Title: Sfr1, Swi5-dependent recombination DNA repair protein 1 homolog in Rattus norvegicus [Q6TXG9]

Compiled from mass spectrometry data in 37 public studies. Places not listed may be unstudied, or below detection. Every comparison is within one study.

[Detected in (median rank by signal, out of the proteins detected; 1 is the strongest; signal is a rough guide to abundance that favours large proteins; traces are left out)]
- PC12 cells [no. 850 of 2900 (2 studies, 670 to 1000)]
- heart primordium [no. 1500 of 7200 (1 study)]
- INS-1 cells [no. 1300 of 5000 (1 study)]
- INS-1E cells [no. 1500 of 6300 (2 studies, 970 to 2100)]
- INS-1 832/13 cells [no. 1200 of 3200 (1 study)]
- primitive heart tube [no. 1800 of 7100 (1 study)]
- cultured neuronal cells [no. 1800 of 6300 (1 study)]
- spleen [no. 1200 of 2600 (1 study)]
- astrocytes [no. 1400 of 3700 (1 study)]
- neurointermediate lobe of pituitary [no. 2000 of 7400 (2 studies, 1800 to 2200)]
- glomerulus [no. 2000 of 6200 (1 study)]
- cortical neurons [no. 1800 of 4700 (1 study)]
- spinal cord [no. 2300 of 6200 (3 studies, 2300 to 4200)]
- ovary [no. 1500 of 2400 (1 study)]
- testis [no. 1800 of 2900 (3 studies, 1600 to 2900)]
- RCS cells [no. 2100 of 3400 (1 study)]
- Sertoli cells [no. 2500 of 4400 (1 study)]
- heart [no. 2600 of 4400 (3 studies, 1100 to 4200)]
- bone marrow mesenchymal stromal cells [no. 3500 of 7300 (1 study)]
- lung [no. 2900 of 5100 (3 studies, 1700 to 3000)]
- spermatocytes [no. 2700 of 4300 (1 study)]
- cardiomyocytes [no. 2700 of 4200 (2 studies, 1900 to 3500)]
- submandibular gland [no. 2900 of 4700 (1 study)]
- hippocampus [no. 3900 of 8000 (3 studies, 3200 to 5300)]
- cerebellum molecular layer [no. 3200 of 5100 (1 study)]
- spermatids [no. 2900 of 4200 (1 study)]
- kidney [no. 3900 of 7600 (2 studies, 3700 to 4100)]
- kidney tubules [no. 3700 of 5900 (1 study)]
- left atrium [no. 3800 of 5600 (1 study)]
- right atrium [no. 4000 of 5700 (1 study)]

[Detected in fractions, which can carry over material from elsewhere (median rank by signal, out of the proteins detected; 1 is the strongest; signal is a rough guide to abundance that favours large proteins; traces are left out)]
- INS-1E cells, cytoplasm [no. 980 of 6800 (1 study)]

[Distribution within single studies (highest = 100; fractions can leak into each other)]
- fractions of INS-1E cells: cytoplasm 100, whole 26, membranes 1, nucleus 1

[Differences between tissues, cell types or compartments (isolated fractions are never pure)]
- Rattus norvegicus INS-1E cells; cytoplasm vs total lysate: 2.3-fold higher (n=3)
- Rattus norvegicus INS-1E cells; membrane fraction vs total lysate: 29-fold lower (n=3)
- Rattus norvegicus INS-1E cells; nucleus vs total lysate: 39-fold lower (n=3)

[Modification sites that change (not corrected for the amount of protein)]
- S73 phosphorylation (Q6TXG9): differentiated rat L6 myotubes; hyperosmotic stress vs untreated: 2.1-fold higher (n=3)